## Calumenin (CALU), Homo sapiens (entries 1 to 276 of 1380)

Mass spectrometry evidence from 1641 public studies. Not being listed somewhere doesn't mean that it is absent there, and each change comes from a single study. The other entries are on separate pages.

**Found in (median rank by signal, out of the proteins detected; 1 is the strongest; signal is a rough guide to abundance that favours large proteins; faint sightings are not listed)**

* aortic smooth muscle cells	rank 14 of 5300 (1 study)
* 451Lu cells	rank 19 of 4000 (1 study)
* bone marrow mesenchymal stromal cells	rank 26 of 4800 (2 studies, 14 to 38)
* QH cells	rank 23 of 3500 (1 study)
* fibroblasts	rank 48 of 5700 (6 studies, 16 to 280)
* cytotrophoblast progenitor cells	rank 36 of 2900 (1 study)
* WM239A cells	rank 57 of 7200 (1 study)
* iPSC-derived astrocytes	rank 62 of 6800 (4 studies, 39 to 150)
* dental pulp stem cells	rank 51 of 4400 (1 study)
* cultured adipocytes	rank 60 of 6000 (1 study)
* MRC-5 cells (Homo sapiens with Simian adenovirus Y25 with Severe acute respiratory syndrome coronavirus 2)	rank 61 of 5900 (1 study)
* Huh7 cells (Homo sapiens with SARS coronavirus)	rank 64 of 6500 (1 study)
* BeWo b30 cells	rank 51 of 4000 (1 study)
* hepatic stellate cells	rank 66 of 6400 (1 study)
* PANC-1 and stellate cell co-culture	rank 42 of 2200 (1 study)
* SGBS preadipocytes	rank 46 of 2600 (1 study)
* KURAMOCHI cells	rank 68 of 5100 (1 study)
* dermal fibroblasts	rank 70 of 5300 (10 studies, middle half 25 to 110)
* cancer-associated fibroblasts	rank 80 of 6700 (2 studies, 69 to 90)
* iPSC-derived endothelial cells	rank 80 of 6700 (1 study)
* MRC-5 cells	rank 59 of 3500 (3 studies, 58 to 96)
* MDA-MB-436 cells	rank 42 of 1600 (1 study)
* HSMM-C3 cells	rank 67 of 4100 (1 study)
* DKFZ-BT66 cells	rank 79 of 5700 (1 study)
* choroid plexus organoids	rank 83 of 6300 (1 study)
* meibomian gland carcinoma cells	rank 65 of 3800 (1 study)
* BJ fibroblasts	rank 53 of 2500 (1 study)
* skin fibroblasts	rank 66 of 3800 (9 studies, middle half 49 to 250)
* HFF-1 cells (Homo sapiens with Human betaherpesvirus 5)	rank 77 of 5100 (1 study)
* patient-derived glioblastoma cells	rank 72 of 4100 (1 study)
* RH36 cells	rank 74 of 4300 (1 study)
* HFF-1 cells	rank 79 of 4700 (4 studies, 61 to 220)
* cholangiocytes	rank 100 of 7500 (1 study)
* Huh7 cells (Homo sapiens with Severe acute respiratory syndrome coronavirus 2)	rank 90 of 5900 (2 studies, 63 to 120)
* HFF-1 cells (Homo sapiens with Monkeypox virus)	rank 66 of 3000 (1 study)
* OVSAHO cells	rank 85 of 5000 (1 study)
* testicular peritubular cells	rank 61 of 2600 (2 studies, 39 to 83)
* OMM2.3 cells	rank 70 of 3300 (1 study)
* NCH82 cells	rank 64 of 2600 (1 study)
* MNT-1 cells	rank 98 of 5800 (2 studies, 48 to 150)
* mesenchymal stem cells	rank 89 of 4800 (4 studies, 45 to 180)
* SK-MEL-28 cells	rank 110 of 7000 (2 studies, 62 to 160)
* HPNE cells	rank 92 of 4900 (1 study)
* kidney tubular epithelial cells	rank 130 of 9200 (1 study)
* cortex-derived Silk-Ovarioids	rank 32 of 580 (1 study)
* OMM2.5 cells	rank 77 of 3400 (1 study)
* SK-N-SH cells (Homo sapiens with Severe acute respiratory syndrome coronavirus 2)	rank 93 of 4600 (1 study)
* U-87 MG cells	rank 98 of 5200 (4 studies, 74 to 1800)
* blood outgrowth endothelial cells	rank 130 of 8300 (1 study)
* iPSC-derived retinal pigment epithelium	rank 120 of 7600 (1 study)
* Tig120 fibroblasts	rank 82 of 3500 (1 study)
* iPSC-derived myoblasts	rank 110 of 5700 (1 study)
* liver endothelial cells	rank 130 of 8400 (1 study)
* synovial fibroblasts	rank 67 of 2200 (3 studies, 12 to 75)
* U251 cells	rank 110 of 5400 (3 studies, 67 to 210)
* Huh7 cells (Homo sapiens with MERS coronavirus)	rank 120 of 6900 (1 study)
* AC16 cells (Homo sapiens with Severe acute respiratory syndrome coronavirus 2)	rank 100 of 4400 (1 study)
* Hs 578T cells	rank 120 of 5800 (1 study)
* medulla-derived Silk-Ovarioids	rank 37 of 580 (1 study)
* lung microvascular endothelial cells	rank 100 of 4600 (1 study)
* dermal lymphatic endothelial cells	rank 100 of 4600 (1 study)
* KGN cells	rank 99 of 4100 (3 studies, 85 to 100)
* HFFF-TERT fibroblasts (Homo sapiens with human cytomegalovirus)	rank 120 of 5800 (1 study)
* SU.86.86 cells	rank 140 of 7900 (1 study)
* LGG275 astrocytoma cells	rank 120 of 5300 (1 study)
* astrocytes (Homo sapiens with Human immunodeficiency virus 1 with Severe acute respiratory syndrome coronavirus 2)	rank 120 of 5600 (1 study)
* induced hepatocytes	rank 120 of 5900 (1 study)
* valve interstitial cells	rank 140 of 7600 (1 study)
* bone marrow mesenchymal progenitor cells	rank 95 of 3500 (1 study)
* cardiac endothelial cells	rank 150 of 8400 (1 study)
* fibroblasts (Homo sapiens with human cytomegalovirus)	rank 130 of 6600 (1 study)
* SK-MEL-2 cells	rank 140 of 6600 (1 study)
* BT40 cells	rank 110 of 4600 (1 study)
* myoblasts (Homo sapiens with Zika virus)	rank 96 of 3300 (1 study)
* hTERT RPE-1 cells	rank 140 of 7100 (3 studies, 110 to 180)
* MEL202 R625G-DEG cells	rank 150 of 7900 (1 study)
* astrocytes (Homo sapiens with Severe acute respiratory syndrome coronavirus 2)	rank 130 of 5600 (1 study)
* GAMG cells	rank 140 of 7000 (2 studies, 110 to 180)
* RERF-LC-KJ cells	rank 100 of 3300 (1 study)
* DKFZ-BT40 cells	rank 130 of 5600 (1 study)
* AC16 cells	rank 140 of 6500 (2 studies, 100 to 180)
* ARPE-19 cells	rank 150 of 6600 (2 studies, 60 to 240)
* PNT1A cells	rank 130 of 5300 (1 study)
* MFM223 and MDA-MB-231 cells	rank 150 of 6900 (1 study)
* pericytes (Homo sapiens with Severe acute respiratory syndrome coronavirus 2)	rank 150 of 6500 (1 study)
* brown adipocytes	rank 110 of 3100 (1 study)
* adipose-derived stem cells	rank 110 of 3100 (1 study)
* umbilical vein endothelial cells	rank 130 of 4100 (6 studies, 64 to 860)
* SK-HEP-1 cells	rank 120 of 3600 (1 study)
* HFFF-TERT fibroblasts (Homo sapiens with Human betaherpesvirus 5)	rank 170 of 7000 (2 studies, 170 to 180)
* WPMY-1 cells	rank 120 of 3100 (1 study)
* BJ-5ta cells	rank 170 of 6400 (1 study)
* differentiated neural progenitor cells	rank 160 of 5900 (1 study)
* SK-N-SH cells	rank 120 of 3300 (1 study)
* ABC-1 cells	rank 120 of 3300 (1 study)
* HCCLM3 cells	rank 170 of 5800 (1 study)
* astrocytes	rank 140 of 4000 (3 studies, 110 to 150)
* bone marrow stromal cells	rank 120 of 2800 (2 studies, 77 to 160)
* Ewing sarcoma cells	rank 190 of 7300 (1 study)
* Huh7 cells (Homo sapiens with Dengue virus)	rank 96 of 1800 (1 study)
* RD cells	rank 200 of 7700 (2 studies, 120 to 280)
* LX-2 cells	rank 190 of 7300 (2 studies, 46 to 340)
* coronary artery endothelial cells	rank 140 of 3900 (4 studies, 62 to 380)
* fibroblasts (Homo sapiens with Murine respirovirus)	rank 200 of 7300 (1 study)
* NLF cells	rank 140 of 3600 (1 study)
* foreskin fibroblasts	rank 130 of 3000 (3 studies, 80 to 140)
* neural stem cells	rank 210 of 8400 (2 studies, 210 to 220)
* lung endothelial cells	rank 220 of 8500 (1 study)
* BT-549 cells	rank 200 of 7000 (3 studies, 150 to 720)
* myoblasts	rank 120 of 2700 (2 studies, 92 to 160)
* Calu-3 cells	rank 210 of 7400 (2 studies, 160 to 250)
* SW1990 cells	rank 210 of 7000 (1 study)
* cartilage chondrocytes	rank 140 of 3100 (1 study)
* A-498 cells	rank 180 of 5300 (2 studies)
* kidney endothelial cells	rank 230 of 8500 (1 study)
* HUVEC	rank 190 of 6000 (7 studies, 98 to 250)
* HK-2 cells (Homo sapiens with Severe acute respiratory syndrome coronavirus 2)	rank 170 of 4300 (1 study)
* C3A cells	rank 150 of 3400 (1 study)
* tumor pericytes	rank 190 of 5600 (1 study)
* neural progenitor cells	rank 200 of 5700 (5 studies, 94 to 370)
* menstrual blood-derived mesenchymal stem cells	rank 92 of 1300 (1 study)
* 1321N1 cells	rank 270 of 11000 (1 study)
* liver sinusoidal endothelial cells	rank 220 of 6800 (1 study)
* CaOV3 cells	rank 180 of 5000 (1 study)
* olfactory neuroepithelial cells	rank 140 of 2900 (1 study)
* microglia	rank 230 of 7200 (1 study)
* fibroblasts (Homo sapiens with Human betaherpesvirus 5)	rank 220 of 6900 (1 study)
* TT cells	rank 240 of 8100 (1 study)
* RCC4 cells	rank 220 of 6300 (1 study)
* SK-N-SH cells (Homo sapiens with West Nile virus)	rank 150 of 3200 (1 study)
* gingival epithelial cells	rank 92 of 1100 (1 study)
* HMC3 cells	rank 250 of 8100 (2 studies, 160 to 340)
* bone marrow stromal stem cells	rank 170 of 3700 (1 study)
* iPSC-derived cardiac cells	rank 230 of 6800 (1 study)
* SK-N-SH cells (Homo sapiens with Japanese encephalitis virus)	rank 160 of 3200 (1 study)
* endometrial stromal cells	rank 99 of 1300 (1 study)
* pericytes (Homo sapiens with Human immunodeficiency virus 1 with Severe acute respiratory syndrome coronavirus 2)	rank 230 of 6500 (1 study)
* iPSC-derived dopaminergic neurons	rank 270 of 8800 (1 study)
* 1BR3-hTERT cells	rank 240 of 7400 (1 study)
* placenta	rank 110 of 1600 (3 studies, 110 to 330)
* HFFF2 cells	rank 240 of 6700 (1 study)
* H441 cells	rank 250 of 7600 (3 studies, 240 to 260)
* BT-20 cells	rank 220 of 6000 (2 studies, 130 to 320)
* Huh7 cells (Homo sapiens with Poliovirus)	rank 120 of 1800 (1 study)
* brain microvascular endothelial cells	rank 200 of 4900 (5 studies, 160 to 310)
* glioblastoma stem cells	rank 160 of 2900 (2 studies, 120 to 200)
* IGROV1 cells	rank 210 of 5200 (1 study)
* LPS141 cells	rank 240 of 6600 (1 study)
* aortic endothelial cells	rank 240 of 6100 (2 studies, 210 to 260)
* Huh7 cells	rank 250 of 6500 (14 studies, middle half 120 to 310)
* SF188 cells	rank 160 of 2800 (1 study)
* OVCAR-8 cells	rank 240 of 6000 (3 studies, 75 to 260)
* brain endothelial cells	rank 280 of 8500 (1 study)
* HFFF2 cells (Homo sapiens with Human betaherpesvirus 5)	rank 250 of 6800 (1 study)
* hCMEC/D3 cells	rank 230 of 5500 (2 studies, 170 to 290)
* osteoblasts	rank 260 of 7100 (1 study)
* NCI-H1568 cells	rank 270 of 7200 (1 study)
* epidermal keratinocytes	rank 150 of 2100 (2 studies, 110 to 180)
* chorionic villus	rank 83 of 680 (1 study)
* N/TERT-1 keratinocytes	rank 270 of 6900 (1 study)
* lentoid bodies	rank 300 of 8700 (1 study)
* myotubes	rank 160 of 2500 (3 studies, 82 to 170)
* granulosa cells	rank 210 of 4000 (4 studies, 96 to 240)
* amnion	rank 150 of 2100 (1 study)
* iPSC-derived astrocytes (Homo sapiens with JC polyomavirus)	rank 290 of 7600 (1 study)
* ERα-CALUX cells	rank 230 of 4700 (1 study)
* double-positive cells	rank 250 of 5800 (1 study)
* HepG2 cells	rank 260 of 5800 (21 studies, middle half 140 to 520)
* pluripotent stem cell-derived neurons	rank 220 of 4100 (1 study)
* bronchial epithelial cells (Homo sapiens with Severe acute respiratory syndrome coronavirus 2)	rank 250 of 5400 (1 study)
* bronchial epithelial cells (Homo sapiens with Severe acute respiratory syndrome-related coronavirus)	rank 250 of 5400 (1 study)
* pluripotent stem cells	rank 260 of 5600 (1 study)
* A549 cells (Homo sapiens with Simian adenovirus Y25 with Severe acute respiratory syndrome coronavirus 2)	rank 280 of 6400 (1 study)
* cardiac fibroblasts	rank 200 of 3200 (2 studies, 130 to 260)
* prostate cancer organoids	rank 290 of 7100 (1 study)
* tear fluid and conjunctival cells	rank 120 of 1100 (1 study)
* CuFi-5 cells	rank 210 of 3700 (1 study)
* HFFF-TERT fibroblasts	rank 300 of 6900 (2 studies, 110 to 480)
* telencephalic organoids	rank 270 of 5900 (1 study)
* H4 cells	rank 260 of 5100 (1 study)
* HFFF-TERT fibroblasts (Homo sapiens with Vaccinia virus)	rank 300 of 6900 (2 studies, 110 to 490)
* iPSC-derived podocytes	rank 210 of 3400 (1 study)
* placenta barrier model	rank 300 of 7000 (1 study)
* gingival fibroblasts (Homo sapiens with Human alphaherpesvirus 1)	rank 260 of 5200 (1 study)
* NCI-H838 cells	rank 210 of 3100 (1 study)
* KMS-34 cells	rank 250 of 4700 (1 study)
* SK-MEL-239 cells	rank 250 of 4700 (1 study)
* NCI-H2030 cells	rank 280 of 5600 (2 studies, 240 to 320)
* iPSC-derived cardiomyocytes	rank 250 of 4600 (8 studies, middle half 160 to 300)
* HUVEC-CS cells	rank 290 of 5900 (1 study)
* H1975 cells	rank 210 of 3000 (1 study)
* iPSC-derived midbrain dopaminergic neurons	rank 320 of 6800 (2 studies, 200 to 440)
* melanoma tumor	rank 200 of 2700 (1 study)
* Panc 10.05 cells	rank 290 of 5500 (1 study)
* IMR-90 cells	rank 340 of 7500 (1 study)
* MelJuSo cells	rank 280 of 5000 (2 studies, 260 to 290)
* JHOC-5 cells	rank 320 of 6900 (2 studies, 220 to 430)
* SUM159PT cells	rank 290 of 5600 (6 studies, 41 to 1700)
* SNU-387 cells	rank 310 of 6300 (2 studies, 140 to 490)
* pericytes	rank 320 of 6500 (1 study)
* gastric cancer cell lines	rank 340 of 7500 (1 study)
* trophoblast stem cells	rank 290 of 5200 (2 studies, 200 to 370)
* pancreatic cancer cell lines	rank 240 of 3500 (1 study)
* SH-SY5Y cells	rank 340 of 7100 (16 studies, middle half 270 to 560)
* iPSC-derived macrophages	rank 270 of 4500 (4 studies, 150 to 420)
* limbal epithelial stem cells	rank 260 of 4100 (1 study)
* bladder cancer cell lines	rank 280 of 4900 (1 study)
* TIG-3 cells	rank 330 of 6700 (1 study)
* ReN-derived astrocytes	rank 200 of 2300 (1 study)
* RC-K8 cells	rank 360 of 7800 (1 study)
* cultured cancer cells	rank 370 of 8300 (1 study)
* pancreatic stellate cells	rank 210 of 2600 (2 studies, 11 to 410)
* VL-17A cells	rank 320 of 6100 (1 study)
* PC-3 cells	rank 330 of 6400 (9 studies, middle half 180 to 410)
* endothelial colony forming cells	rank 380 of 8300 (1 study)
* 786-O cells	rank 200 of 2200 (1 study)
* neurons	rank 320 of 5800 (1 study)
* EA.hy926 cells	rank 380 of 7900 (2 studies, 150 to 610)
* iPSC-derived skeletal muscle cells	rank 140 of 1200 (1 study)
* Panc-1 cells	rank 310 of 5300 (9 studies, middle half 210 to 520)
* NCI-H1975 cells	rank 320 of 5500 (2 studies, 240 to 400)
* neuroepithelial stem cells	rank 250 of 3200 (1 study)
* MDA-MB-231 cells	rank 280 of 4100 (40 studies, middle half 150 to 380)
* adipose-derived mesenchymal stromal cells	rank 33 of 57 (1 study)
* MM.1S cells	rank 330 of 5600 (8 studies, middle half 280 to 460)
* WM-266-4 cells	rank 220 of 2500 (1 study)
* Calu-3 cells (Homo sapiens with Severe acute respiratory syndrome coronavirus 2)	rank 380 of 7400 (4 studies, 250 to 2200)
* Flp-In T-REx 293 cells	rank 400 of 8300 (1 study)
* inner annulus fibrosus	rank 140 of 970 (1 study)
* ACHN cells	rank 260 of 3400 (1 study)
* breast cell lines	rank 220 of 2300 (1 study)
* renal proximal tubular epithelial cells (Homo sapiens with BK polyomavirus)	rank 390 of 7500 (1 study)
* renal proximal tubular epithelial cells	rank 390 of 7500 (1 study)
* infrarenal aorta	rank 220 of 2300 (1 study)
* HCT-15 cells	rank 350 of 5900 (2 studies, 89 to 610)
* NT2 cells	rank 360 of 6100 (2 studies, 100 to 610)
* dermal microvascular endothelial cells	rank 370 of 6700 (2 studies, 200 to 550)
* thyroid gland	rank 290 of 4000 (3 studies, 230 to 620)
* HEK293 Flp-In cells	rank 430 of 8400 (1 study)
* SNU-423 cells	rank 380 of 6600 (1 study)
* ECRF24 cells	rank 270 of 3300 (1 study)
* LN-18 cells	rank 220 of 2300 (1 study)
* glioblastoma tumor	rank 260 of 3100 (1 study)
* tear fluid	rank 230 of 2400 (7 studies, 130 to 410)
* iPSC-derived neural cells	rank 430 of 8300 (1 study)
* SCC-25 cells	rank 270 of 3300 (1 study)
* coronary artery smooth muscle cells	rank 280 of 3600 (2 studies, 48 to 520)
* proximal tubular epithelial cells	rank 380 of 6400 (1 study)
* mitral valve	rank 260 of 3000 (1 study)
* cerebral organoids	rank 350 of 5400 (9 studies, middle half 240 to 430)
* HFE cells	rank 200 of 1700 (1 study)
* tumor-associated macrophages	rank 330 of 4700 (2 studies, 93 to 570)
* cultured breast cell line	rank 400 of 6900 (1 study)
* metastatic pancreatic ductal adenocarcinoma tumor	rank 410 of 7000 (1 study)
* hESC-derived organoids	rank 410 of 7200 (1 study)
* Hep3B2.1-7 cells	rank 400 of 6600 (1 study)
* osteosarcoma cells	rank 410 of 7100 (1 study)
* outer annulus fibrosus	rank 190 of 1500 (1 study)
* H460 cells	rank 340 of 4800 (2 studies, 250 to 430)
* K562 cells	rank 380 of 5900 (24 studies, middle half 320 to 640)
* MD55A3 cells	rank 430 of 7700 (1 study)
* bile duct	rank 260 of 2800 (2 studies, 220 to 300)
* BLM cells	rank 440 of 7700 (1 study)
* placental villi (Homo sapiens with Zika virus)	rank 280 of 3200 (1 study)
* trophectoderm stem cells	rank 280 of 3000 (1 study)
* H226 cells	rank 280 of 3100 (1 study)
* COR-L24 cells	rank 470 of 8500 (1 study)
* A375 cells	rank 380 of 5600 (16 studies, middle half 230 to 560)
* WI-38 cells	rank 260 of 2500 (1 study)
* A549 cells (Homo sapiens with Influenza A virus)	rank 430 of 7100 (4 studies, 220 to 1000)
* NCI-H1650 cells	rank 300 of 3300 (1 study)
* SK-N-BE(2)-C cells	rank 360 of 4700 (1 study)
* ES-2 cells	rank 360 of 4800 (1 study)
* HGEK-16 gingival keratinocytes (Homo sapiens with Aggregatibacter aphrophilus)	rank 300 of 3300 (1 study)
* SCC61 cells	rank 300 of 3300 (1 study)
* RPE1 cells	rank 320 of 3800 (4 studies, 170 to 630)